rps-0 (Small ribosomal subunit protein uS11) in Neurospora crassa

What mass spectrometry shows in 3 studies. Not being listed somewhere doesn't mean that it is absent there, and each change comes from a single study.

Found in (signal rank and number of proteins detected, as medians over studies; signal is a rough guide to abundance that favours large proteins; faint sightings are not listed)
cultured cells  no. 230 of 3200 (2 studies, 200 to 270)
conidia  no. 260 of 3600 (1 study)
mycelium  no. 350 of 3600 (1 study)